== pgi (Glucose-6-phosphate isomerase), Clostridioides difficile [Q180C9] ==

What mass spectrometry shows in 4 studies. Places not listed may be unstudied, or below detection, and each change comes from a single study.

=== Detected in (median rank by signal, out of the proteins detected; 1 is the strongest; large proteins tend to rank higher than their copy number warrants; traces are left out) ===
cultured cells  rank 170 of 1600 (3 studies, 85 to 490)
cultured cells (Clostridioides difficile with Agathobacter rectalis)  rank 970 of 1700 (1 study)

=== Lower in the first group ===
co-culture with Agathobacter rectalis vs mono-culture, in Clostridioides difficile 630 grown anaerobically in mGAM medium: 2.8x (n=4)
spores vs vegetative cells, in spores of Clostridioides difficile 630 vs vegetative cells of Clostridioides difficile 630 grown in culture: 5.2x (n=3)